Title: FIBCD1 Fibrinogen C domain-containing protein 1 in Homo sapiens

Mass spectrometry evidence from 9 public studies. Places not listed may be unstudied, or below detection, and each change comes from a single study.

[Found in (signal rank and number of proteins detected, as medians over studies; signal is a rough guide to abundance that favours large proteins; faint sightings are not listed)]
- aqueous humor	#1000 of 1500 (2 studies, 720 to 1300)
- hCMEC/D3 cells	#2000 of 3200 (1 study)

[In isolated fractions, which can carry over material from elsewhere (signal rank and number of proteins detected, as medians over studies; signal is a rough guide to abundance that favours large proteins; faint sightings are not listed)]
- iPSC-derived astrocytes, extracellular vesicles	#1000 of 3600 (1 study)
- iPSC-derived astrocytes, extracellular vesicles (Homo sapiens with JC polyomavirus)	#1100 of 3600 (1 study)

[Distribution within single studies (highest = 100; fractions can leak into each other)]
- BT-549 cells 100, MCF7 cells 62, HCC1937 cells 60, HCC70 cells 54, down to SK-BR-3 cells 29

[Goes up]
- Torin plus CK2 inhibitor vs Torin alone — cultured human cells (FamC set) — 1.4× (n=4)
- Torin plus ATR inhibitor vs Torin alone — cultured human cells (FamC set) — 2× (n=4)
- temozolomide for 6 days vs untreated — human U251 glioblastoma cells under continuous temozolomide treatment — 1.6× (n=5)

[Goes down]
- TNFα and IL-1β stimulation (7 days) vs unstimulated — small extracellular vesicles from the supernatant of human iPSC-derived astrocytes — quantified only in resting D7 (n=5)

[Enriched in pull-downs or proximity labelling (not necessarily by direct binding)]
- Ac4GalNAz-labelled pull-down vs vehicle (DMSO) pull-down — streptavidin pull-downs of newly synthesized extracellular matrix proteins from human NCI-H358 lung carcinoma cells grown in decellularized rat lung scaffolds — quantified only in scaffold Ac4GalNAz (n=3)
- HA-tagged wild-type ClC-5 pull-down vs control pull-down — anti-HA pull-downs from human renal proximal tubule epithelial cells with CLCN5 deleted — 2.1× (n=3)